Polar metabolites in cecal contents of high-fat-fed C57BL/6J mice

Male C57BL/6J mice, a strain prone to obesity and insulin resistance, were fed a 60% fat diet for 12 weeks. Cecal contents were then collected, homogenized in water and profiled by HILIC LC-MS in positive mode. The cecum is the main site of bacterial fermentation in the mouse gut, so its contents mix diet residues, host secretions and microbial products.

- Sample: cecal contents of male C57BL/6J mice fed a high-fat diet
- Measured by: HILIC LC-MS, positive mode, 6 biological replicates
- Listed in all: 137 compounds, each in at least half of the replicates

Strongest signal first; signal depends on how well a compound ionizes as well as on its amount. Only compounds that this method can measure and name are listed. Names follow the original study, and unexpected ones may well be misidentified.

- Leucine
- Phenylalanine
- Valine
- Isoleucine
- Tyrosine
- Tryptophan
- Dimethylarginine
- Histidine
- Phosphocholine
- SDMA
- Choline
- 3-Dehydroxycarnitine
- LPC 16:0
- Taurine
- Arginine
- Glycerophosphocholine
- LPC 18:0
- Lysine
- Proline
- N-Acetylgalactosamine
- PE P-38:4 or PE O-38:5
- GABA
- Creatine
- PE P-36:4 or PE O-36:5
- PE P-38:5 or PE O-38:6
- Pantothenic acid
- PE 38:4
- Aminoisobutyric acid
- Methionine
- Betaine
- LPE 18:0
- Methylimidazoleacetic acid
- PC O-36:5 or PC P-36:4
- Carnitine
- Sphinganine
- DMGV
- PC 34:3
- Cer 18:1;O2/16:0
- Imidazolepropionic acid
- Glutamine
- PE 36:2
- LPC 18:1
- Glutamic acid
- Citrulline
- LPC 18:3
- PE P-34:1 or PE O-34:2
- PE P-38:6 or PE O-38:7
- CAR 18:0
- 7-Methylguanine
- CAR 2:0
- N1-Acetylspermidine
- PE 36:4
- CAR 16:0
- PE P-40:6 or PE O-40:7
- LPC O-18:1
- PE P-36:2 or PE O-36:3
- Cytosine
- Thiamine
- CAR 18:1
- PE 34:2
- PE 40:6
- PC 30:0
- PC P-38:5 or PC O-38:6
- LPC 18:2
- Alanine
- CAR 4:0
- PE 38:6
- LPE 16:0
- PC 32:2
- CAR 3:0
- N6,N6,N6-Trimethyllysine
- LPE 18:1
- Threonine
- LPC O-16:1
- Creatinine
- N6,N6-Dimethyllysine
- PC P-34:2 or PC O-34:3
- LPC 20:3
- LPE 20:0
- Asparagine
- PE P-34:2 or PE O-34:3
- CAR 5:0
- N6-Acetyllysine
- LPC 16:1
- PE 34:0
- PC P-38:6 or PC O-38:7
- Trigonelline
- Ala-Ala
- 1-Methylguanosine
- Deoxycytidine
- N-Acetylputrescine
- N-Acetylarginine
- LPC 24:0
- N-Monomethylarginine
- Serine
- Nicotinamide
- N-Acetylleucine
- Adenosine
- Kynurenic acid
- Linoleoyl ethanolamide
- Pipecolic acid
- CAR 18:2
- LPE 18:2
- CAR 4:0;O
- CAR 14:0
- N6-Methyllysine
- LPC 20:1
- Acetylcholine
- Glycine
- Putrescine
- N-Lauroylglycine
- Myristoleic acid
- Ornithine
- CAR DC3:0(2Me)
- 5-Methylcytidine
- Cyclohexylamine
- Methionine sulfoxide
- Proline betaine
- Ureidopropionic acid
- Anserine
- 1-Methylhistamine
- CAR 18:1;O
- CAR DC3:0
- Imidazoleacetic acid
- Dimethylglycine
- CAR 16:0;O
- Hypotaurine
- 1-Methylnicotinamide
- Ectoine
- Histamine
- Anthranilic acid
- 4-Acetamidobutanoic acid
- Hydroxyproline
- N-Methylproline
- Prolylglycine
- Trimethylamine N-oxide
- Acisoga

Free branched-chain and aromatic amino acids (leucine, phenylalanine, valine, isoleucine, tyrosine, tryptophan) lead the list, as expected where bacteria break down protein. Ranks follow signal intensity, which also depends on how well each compound ionizes, so comparisons between different compounds are only approximate.